== ARHGEF5 Rho guanine nucleotide exchange factor 5, Homo sapiens [Q12774] ==

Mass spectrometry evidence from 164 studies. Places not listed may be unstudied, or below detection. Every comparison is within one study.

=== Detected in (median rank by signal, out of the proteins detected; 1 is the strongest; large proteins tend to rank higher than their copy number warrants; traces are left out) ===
- A-498 cells — rank 1000 of 7400 (1 study)
- urothelial cells (Homo sapiens with BK polyomavirus) — rank 1300 of 7500 (1 study)
- urothelial cells — rank 1300 of 7500 (1 study)
- bronchial epithelial cells (Homo sapiens with Severe acute respiratory syndrome coronavirus 2) — rank 1400 of 5400 (1 study)
- bronchial epithelial cells (Homo sapiens with Severe acute respiratory syndrome-related coronavirus) — rank 1400 of 5400 (1 study)
- SCC13 cells — rank 1300 of 4400 (1 study)
- bronchial epithelial cells — rank 1400 of 5500 (1 study)
- kidney tubular epithelial cells — rank 2000 of 9200 (1 study)
- BT-20 cells — rank 1900 of 8100 (1 study)
- cultured breast cell line — rank 1700 of 6900 (1 study)
- renal proximal tubular epithelial cells — rank 1900 of 7500 (1 study)
- esophagus — rank 1700 of 6000 (1 study)
- renal proximal tubular epithelial cells (Homo sapiens with BK polyomavirus) — rank 2000 of 7500 (1 study)
- HCCLM3 cells — rank 1800 of 5800 (1 study)
- organotypic epidermis — rank 2100 of 6700 (1 study)
- LS1034 cells — rank 2300 of 7900 (1 study)
- IMR-32 cells — rank 1500 of 3200 (1 study)
- tumor — rank 2200 of 6200 (1 study)
- Panc 10.05 cells — rank 2100 of 5500 (1 study)
- testis — rank 1400 of 2000 (1 study)
- HBEC3-KT cells — rank 2100 of 4600 (1 study)
- hCMEC/D3 cells — rank 1800 of 3200 (1 study)
- RCC4 cells — rank 2500 of 6300 (1 study)
- embryoid bodies — rank 3200 of 9500 (1 study)
- pancreatic stroma — rank 2400 of 5300 (1 study)
- placenta barrier model — rank 2800 of 7000 (1 study)
- LNCaP cells — rank 3100 of 8800 (1 study)
- ABC-1 cells — rank 2000 of 3300 (1 study)
- LS180 cells — rank 3600 of 11000 (1 study)
- MDA-MB-468 cells — rank 3300 of 8800 (2 studies, 3200 to 3300)
- colon goblet cells — rank 2900 of 6800 (1 study)
- HaCaT cells — rank 3200 of 8400 (3 studies, 3000 to 5000)
- KURAMOCHI cells — rank 2500 of 5100 (1 study)
- HT-29 cells — rank 3500 of 9100 (3 studies, 960 to 3900)
- PANC-1 cells — rank 3300 of 7800 (3 studies, 2800 to 4800)
- T47D cells — rank 3100 of 6900 (1 study)
- SiHa cells (Homo sapiens with Human papillomavirus type 16) — rank 2300 of 3900 (1 study)
- metastatic pancreatic ductal adenocarcinoma tumor — rank 3100 of 7000 (1 study)
- skin — rank 2500 of 4300 (2 studies, 2300 to 2600)
- keratinocytes — rank 2400 of 4000 (2 studies, 2100 to 2700)
- H441 cells — rank 3400 of 7700 (2 studies, 3100 to 3600)
- low-grade serous ovarian cancer cells — rank 2200 of 3400 (1 study)
- pancreas — rank 3000 of 6200 (1 study)
- cervical squamous cell carcinoma cells — rank 3100 of 6300 (1 study)
- luminal progenitor cells — rank 2900 of 5800 (1 study)
- MCF-7 cells — rank 3300 of 7400 (9 studies, middle half 2400 to 4600)
- MFM223 and MDA-MB-231 cells — rank 3200 of 6900 (1 study)
- HPAC cells — rank 3000 of 6100 (1 study)
- OVSAHO cells — rank 2700 of 5000 (1 study)
- T-REx-293 cells — rank 3700 of 8900 (1 study)
- KM12L4a cells — rank 2900 of 5600 (1 study)
- SW480 cells — rank 3600 of 8200 (4 studies, 2100 to 5000)
- ARPE-19 cells — rank 3600 of 8300 (1 study)
- skin organoid epidermis — rank 3300 of 7100 (1 study)
- CaOV3 cells — rank 2800 of 5000 (1 study)
- SK-MEL-28 cells — rank 4200 of 11000 (1 study)
- DLD-1 cells — rank 3600 of 7800 (4 studies, 1800 to 4600)
- sperm — rank 3400 of 6800 (2 studies, 2000 to 4800)
- HaCaT cells (Homo sapiens with Human alphaherpesvirus 1) — rank 3100 of 5800 (1 study)
- Caco-2 cells — rank 3400 of 6800 (3 studies, 680 to 5100)
- 22Rv1 cells — rank 3100 of 5400 (2 studies, 2200 to 4000)
- RKO cells — rank 3600 of 7300 (3 studies, 1700 to 4700)
- AsPC-1 cells — rank 3100 of 5300 (2 studies, 1600 to 4600)
- MCF7 and T47D cells — rank 3600 of 7400 (1 study)
- intestinal organoid monolayers (Homo sapiens with microbial community) — rank 3400 of 6300 (1 study)
- BeWo b30 cells — rank 2800 of 4000 (1 study)
- NIH:OVCAR-3 cells — rank 3100 of 4900 (1 study)
- pancreatic islets — rank 3000 of 4700 (1 study)
- transplanted colon organoids — rank 3000 of 4700 (1 study)
- LNCaP AI cells — rank 3700 of 6700 (1 study)
- skin fibroblasts — rank 2800 of 4100 (1 study)
- colorectal cancer organoids — rank 3500 of 6300 (2 studies, 2600 to 4500)
- HFFF-TERT fibroblasts (Homo sapiens with Human betaherpesvirus 5) — rank 3900 of 7800 (1 study)
- induced pluripotent stem cells — rank 4000 of 7600 (4 studies, 2900 to 5900)
- SNU-C5 cells (Homo sapiens with Escherichia coli) — rank 4400 of 9100 (1 study)
- embryonic stem cells — rank 4400 of 9000 (1 study)
- liver spheroids — rank 3600 of 5900 (1 study)
- SW620 cells — rank 3800 of 6800 (3 studies, 2800 to 4000)
- MCF10A cells — rank 4000 of 7400 (3 studies, 3700 to 5000)
- SNU-C5 cells — rank 4200 of 8000 (1 study)
- kidney tubulointerstitium — rank 3900 of 6800 (1 study)
- NCI-H292 cells — rank 3600 of 6000 (1 study)
- SUM159PT cells — rank 3800 of 6200 (2 studies, 2800 to 4800)
- HCT116 cells — rank 4300 of 8100 (8 studies, middle half 4100 to 4700)
- SW1463 cells — rank 4500 of 8600 (1 study)
- colorectal tumor — rank 4400 of 8000 (2 studies, 3100 to 5600)
- jejunal enterocytes — rank 3800 of 6200 (1 study)
- HUVEC-CS cells — rank 3800 of 5900 (1 study)
- mammary xenograft tumor (Homo sapiens with Mus musculus) — rank 4400 of 8100 (1 study)
- colon organoids — rank 4200 of 7500 (1 study)
- lung — rank 4900 of 9800 (2 studies, 4500 to 5300)
- head and neck squamous cell carcinoma tumor — rank 4700 of 9200 (1 study)
- breast tumor — rank 4100 of 6700 (1 study)
- enteroids — rank 4000 of 6300 (1 study)
- MDA-MB-231 cells — rank 4200 of 7000 (5 studies, 3200 to 6400)
- Huh7 cells — rank 4600 of 8300 (4 studies, 3800 to 4800)
- skin tumor — rank 4100 of 6500 (1 study)
- Hs 578T cells — rank 3700 of 5500 (1 study)
- VCaP cells — rank 4300 of 7100 (1 study)
- pancreatic neuroendocrine neoplasm — rank 4300 of 7000 (1 study)
- NCI-H660 cells — rank 5000 of 9500 (1 study)
- intestinal epithelial cell monolayers — rank 3800 of 5500 (1 study)
- Ishikawa cells — rank 4300 of 6800 (1 study)
- granulosa cells — rank 3900 of 5700 (1 study)
- SW1990 cells — rank 4300 of 7000 (1 study)
- patient-derived tumoroids — rank 4200 of 6600 (1 study)
- prostate cancer cells — rank 5100 of 9600 (1 study)
- kidney cortex — rank 4100 of 6200 (1 study)
- jejunal mucosa — rank 4200 of 6400 (1 study)
- A431 cells — rank 4700 of 8000 (2 studies, 4500 to 4800)
- ovarian tumor — rank 4500 of 7300 (3 studies, 3600 to 4900)
- HepG2 cells — rank 5100 of 9000 (2 studies, 4500 to 5600)
- PC-3 cells — rank 4900 of 8300 (2 studies, 4700 to 5000)
- KM12SM cells — rank 4400 of 6700 (1 study)
- KM12C cells — rank 4500 of 6800 (1 study)
- Calu-3 cells (Homo sapiens with Severe acute respiratory syndrome coronavirus 2) — rank 4700 of 7400 (3 studies, 3400 to 4800)
- Calu-3 cells — rank 4800 of 7400 (2 studies, 4500 to 5100)
- Huh7 cells (Homo sapiens with MERS coronavirus) — rank 4600 of 6900 (1 study)
- Hep3B2.1-7 cells — rank 4500 of 6600 (1 study)
- A375 cells — rank 5300 of 9000 (1 study)
- TT cells — rank 5100 of 8100 (1 study)
- HEK293 cells — rank 5300 of 8800 (4 studies, 3300 to 5800)
- Caco-2 cells (Homo sapiens with Severe acute respiratory syndrome coronavirus 2) — rank 5000 of 7400 (1 study)
- cultured cancer cells — rank 5400 of 8300 (1 study)
- foreskin fibroblasts — rank 5700 of 9000 (1 study)
- NCI-H1975 cells — rank 5400 of 7900 (1 study)
- MIA PaCa-2 cells — rank 6000 of 8600 (1 study)
- 1321N1 cells — rank 6800 of 11000 (1 study)

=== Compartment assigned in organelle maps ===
- nucleus — Flp-In 293 cells, CFBE41o- cells
- cytosol — NCI-H1568 cells, NCI-H2009 cells

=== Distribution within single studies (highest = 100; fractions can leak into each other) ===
- prostate cancer cell lines 100, large intestine cancer cell lines 95, kidney cancer cell lines 84, esophagus cancer cell lines 77, down to haematopoietic and lymphoid cancer cell lines 18
- HCC1187 cells 100, HCC1569 cells 98, HCC70 cells 89, HCC1954 cells 80, down to BT-549 cells 45
- embryonic stem cells 100, foreskin fibroblasts 58, embryoid bodies 58
- COG-LL-355h cells 100, COG-LL-317 cells 98, CCRF-SB cells 93, TMD5 cells 92, down to RPMI-8402 cells 15
- Panc 10.05 cells 100, PANC-1 cells 57, HPAC cells 53, SW1990 cells 23, down to MIA PaCa-2 cells 17
- NCI-H1975 cells culture medium 100, NCI-H1437 cells culture medium 49, NCI-H23 cells culture medium 46

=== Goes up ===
- SARS-CoV-2 infection (24 h) vs mock, in human Calu-3 cells: 1.4× (n=3)
- neoplastic parenchyma vs histologically healthy acinar parenchyma, in microdissected parenchymal regions of pancreas from pancreatic ductal adenocarcinoma patients: 1.9× (n=9)
- BRG1 knockout after 8 months vs early time point, in human HCT116 colorectal cancer cells: 1.4× (n=2)
- indisulam (24 h) vs DMSO, in human HCT116 cells: 1.6× (n=6)
- ATP5F1B knockout vs wild type, in human HEK293 cells: 1.5× (n=3)
- iPSC 201B7 vs parental dermal fibroblasts, in human induced pluripotent stem cells 201B7 vs human dermal fibroblasts HDF1388 in culture: quantified only in iPSC (n=3)
- day 17 of differentiation vs day 0, in human induced pluripotent stem cells differentiated into keratinocytes in culture: 3.3× (n=5)
- day 13 of differentiation vs day 0 iPSCs, in human Ff-I01 iPSCs differentiated into hepatocyte-like cells in 2D culture: 1.3× (n=3)
- day 21 of differentiation vs day 0 iPSCs, in human Ff-I01 iPSCs differentiated into hepatocyte-like cells in 2D culture: 1.7× (n=3)
- A-83-01 vs no inhibitor, both with TGFb, in human LX2 hepatic stellate cells: 1.5× (n=3)
- IFN-γ (24 h) vs no IFN-γ, both with negative control siRNA, in human NCI-H1944 lung adenocarcinoma cells: 1.3× (n=3)
- day 59 duct-like organoids vs day 13 pancreatic progenitors, in pancreatic cells differentiated in vitro from human embryonic stem cell line HUES8: 1.5× (n=3)
- palbociclib 6 days vs 2 days, in human RPE1 cells arrested in G1 with palbociclib: 1.3× (n=3)
- palbociclib alone (enlarged) vs palbociclib plus Torin1 for 6 days, in human RPE1 cells arrested in G1 with palbociclib: 1.4× (n=3)

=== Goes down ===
- EBV infection (2 days) vs uninfected, in primary B cells isolated from human peripheral blood and cultured: 1.6× (n=3)
- cortical organoids (IDMA medium) vs undifferentiated iPSCs, in 10-week cortical organoids differentiated from human induced pluripotent stem cells vs human induced pluripotent stem cells (UCLiOO017-A-1 line): quantified only in iPSC (n=3)
- embryoid bodies vs iPSCs, in embryoid bodies differentiated from human hi12 iPSCs vs human hi12 induced pluripotent stem cells: 4.5× (n=3)
- embryoid body differentiation vs undifferentiated stem cells, in embryoid bodies differentiated from human H9 embryonic stem cells vs human H9 embryonic stem cells: 1.7× (n=3)
- induced hepatocytes vs iPSCs, both control, in induced hepatocytes differentiated from human iPSCs in culture vs human induced pluripotent stem cells: 1.8× (n=5)
- Ngn2-induced neurons (18 days) vs hiPSCs, in human hiPSC-derived Ngn2-induced neurons vs human hiPSCs: 30× (n=2)
- day 60 vs day 5 of maturation, wild type, in human iPSC-derived cardiomyocytes: quantified only in WT day 5 (n=3)
- day 3 of neuronal differentiation vs undifferentiated iPSCs, in human KOLF2.1J iPSCs differentiated into neurons in culture: quantified only in day 0 (n=5)
- day 7 of differentiation vs day 0 iPSCs, in human Ff-I01 iPSCs differentiated into hepatocyte-like cells in 2D culture: 1.7× (n=3)
- lymphocyte-rich hepatocellular carcinoma vs adjacent normal tissue, in formalin-fixed paraffin-embedded liver tissue from patients with hepatocellular carcinoma: 2× (n=13)
- TGF-β1 (10 days) vs untreated, in human MCF10A cells: 1.3× (n=2)
- PRLX-93936 (500 nM, 10 h) vs DMSO, in human PANC-1 pancreatic cancer cells: 1.5× (n=3)

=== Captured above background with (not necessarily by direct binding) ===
- HA-miniTurboID-DPP9 S730A pull-down vs cells without bait, both with thapsigargin, in streptavidin pull-downs of biotinylated proteins from human HEK293 DPP9 knockout Flp-In T-REx cells: quantified only in mTB-DPP9 S730A bait (n=2)

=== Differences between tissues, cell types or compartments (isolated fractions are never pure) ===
- foreskin fibroblasts vs H9 embryonic stem cells, in Homo sapiens: 1.7× lower (n=3)
- foreskin fibroblasts vs HS980 embryonic stem cells, in Homo sapiens: 1.6× lower (n=3)
- HT-29 cells vs iPSCs, in Homo sapiens: 1.7× higher (n=3)
- KURAMOCHI vs NIHOVCAR3 cells, in Homo sapiens: 1.5× higher (n=6)
- PC3 vs 22RV1 cells, both vehicle controls in full medium, in Homo sapiens: 4.4× lower (n=2)

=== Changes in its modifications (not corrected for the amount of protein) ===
- S1011 phosphorylation (Q12774): 10% serum (10 min) vs untreated, in human BT-474 cells: 2.5× lower (n=4)
- S1011 phosphorylation (Q12774): 2 µM rosiglitazone vs solvent control, in differentiated human SGBS adipocytes at day 12: 6.7× higher (n=4)
- S1044 phosphorylation (Q12774): 10% serum (10 min) vs untreated, in human ML-1 cells: 2× higher (n=4)
- S11 phosphorylation (Q12774): cisplatin for 24 h vs untreated, V5 control cells, in human OVCAR5 ovarian cancer cells: 2× lower (n=4)
- S1117 phosphorylation (Q12774): 10% serum (10 min) vs untreated, in human BT-474 cells: 9× higher (n=4)
- S1125 phosphorylation (Q12774): 2 µM rosiglitazone vs solvent control, in differentiated human SGBS adipocytes at day 12: 2.1× higher (n=4)
- S1126 phosphorylation (Q12774): ionizing irradiation vs not irradiated, RICTOR knockdown, in human ACHN kidney cancer cells with RICTOR shRNA: 6.1× higher (n=4)
- S1126 phosphorylation (Q12774): 4 days vs 0 min of differentiation, in human pluripotent stem cells differentiating into cerebral organoids: 1.9× lower (n=4)
- S1126 phosphorylation (Q12774): 8 days vs 0 min of differentiation, in human pluripotent stem cells differentiating into cerebral organoids: 1.9× lower (n=4)
- S1136 phosphorylation (Q12774): 10% serum (10 min) vs untreated, in human BT-474 cells: 2.5× higher (n=4)
- S1136 phosphorylation (Q12774): 10% serum (10 min) vs untreated, in human DLD-1 cells: 130× higher (n=4)
- S1136 phosphorylation (Q12774): 10% serum (10 min) vs untreated, in human HaCaT cells: 26× higher (n=4)
- S1139 phosphorylation (Q12774): 10% serum (10 min) vs untreated, in human BT-474 cells: 1.7× higher (n=4)
- S1139 phosphorylation (Q12774): 10% serum (10 min) vs untreated, in human ML-1 cells: 19× higher (n=4)
- S1145 phosphorylation (Q12774): 10% serum (10 min) vs untreated, in human ML-1 cells: 2× higher (n=4)
- S1162 phosphorylation (Q12774): 10% serum (10 min) vs untreated, in human DLD-1 cells: 2.5× higher (n=4)
- S1162 phosphorylation (Q12774): 10% serum (10 min) vs untreated, in human ML-1 cells: 2.5× higher (n=4)
- S1405 phosphorylation (Q12774): 10% serum (10 min) vs untreated, in human cardiac myocytes (HCM) in culture: 3.4× lower (n=4)
- S1405 phosphorylation (Q12774): 4 days vs 0 min of differentiation, in human pluripotent stem cells differentiating into cerebral organoids: 1.7× lower (n=4)
- S184 phosphorylation (Q12774): DYRK1B-SFB overexpression (doxycycline, 36 h) vs DYRK1B control line, in human RPE1 epithelial cells: 1.3× lower (n=2)
- S445 phosphorylation (Q12774): 10% serum (10 min) vs untreated, in human BT-474 cells: 2.5× higher (n=4)
- S445 phosphorylation (Q12774): 10% serum (10 min) vs untreated, in human DLD-1 cells: 1.6× higher (n=4)
- S445 phosphorylation (Q12774): kinase-dead DYRK1A(K188R)-SFB vs wild-type DYRK1A-SFB overexpression, in human RPE-1 retinal pigment epithelial cells: 2× higher (n=4)
- S450 phosphorylation (Q12774): RICTOR shRNA vs scrambled shRNA, both after ionizing irradiation, in human ACHN kidney cancer cells with RICTOR shRNA vs human ACHN kidney cancer cells with scrambled shRNA: 5.4× higher (n=4)
- S450 phosphorylation (Q12774): 10% serum (10 min) vs untreated, in human DLD-1 cells: 2.8× higher (n=4)
- S450 phosphorylation (Q12774): trametinib (1 µM, 2 h) vs DMSO, in human WM239a melanoma cells stably expressing BRAF V600E: 3.2× lower (n=4)
- S517 phosphorylation (Q12774): 10% serum (10 min) vs untreated, in human DLD-1 cells: 1.6× higher (n=4)
- S521 phosphorylation (Q12774): 10% serum (10 min) vs untreated, in human DLD-1 cells: 1.6× higher (n=4)
- S57 phosphorylation (Q12774): 10% serum (10 min) vs untreated, in human DLD-1 cells: 1.7× higher (n=4)
- S57 phosphorylation (Q12774): PIM3 overexpression vs control, in human liver cancer cells: 1.7× higher (n=3)
- S57 phosphorylation (Q12774): 10% serum (10 min) vs untreated, in human ML-1 cells: 1.7× higher (n=4)
- S606 phosphorylation (Q12774): 10% serum (10 min) vs untreated, in human HaCaT cells: 2.9× higher (n=4)
- S606 phosphorylation (Q12774): 10% serum (10 min) vs untreated, in human ML-1 cells: 11× higher (n=4)
- S606 phosphorylation (Q12774): cisplatin for 24 h vs untreated, V5-CT45 cells, in human OVCAR5 ovarian cancer cells: 2.5× lower (n=4)
- S917 phosphorylation (Q12774): 10% serum (10 min) vs untreated, in human BT-474 cells: 23× lower (n=4)
- S978 phosphorylation (Q12774): 4 days vs 0 min of differentiation, in human pluripotent stem cells differentiating into cerebral organoids: 1.7× lower (n=4)
- S978 phosphorylation (Q12774): 8 days vs 0 min of differentiation, in human pluripotent stem cells differentiating into cerebral organoids: 2× lower (n=4)
- S983 phosphorylation (Q12774): vvDD-IL2 vaccinia virus infection vs mock, in human PANC-1 pancreatic carcinoma cells: 1.6× lower (n=4)
- S983 phosphorylation (Q12774): DYRK1B-SFB overexpression (doxycycline, 36 h) vs DYRK1B control line, in human RPE1 epithelial cells: 1.4× lower (n=2)
- S983 phosphorylation (Q12774): LB-100 (4 µM, 12 h) vs untreated, in human SW-480 colorectal adenocarcinoma cells: 2.5× higher (n=4)
- T1163 phosphorylation (Q12774): 10% serum (10 min) vs untreated, in human DLD-1 cells: 2.2× higher (n=4)
- T645 phosphorylation (Q12774): 10% serum (10 min) vs untreated, in human HaCaT cells: 7.6× lower (n=4)
- T735 phosphorylation (Q12774): LB-100 (4 µM, 12 h) vs untreated, in human SW-480 colorectal adenocarcinoma cells: 3.9× higher (n=4)
- T794 phosphorylation (Q12774): 10% serum (10 min) vs untreated, in human BT-474 cells: 7.4× higher (n=4)
- Y656 phosphorylation (Q12774): regorafenib, selumetinib, vemurafenib and GDC-0994 combination vs vehicle, in human SW620 colorectal carcinoma cells: 2.6× lower (n=2)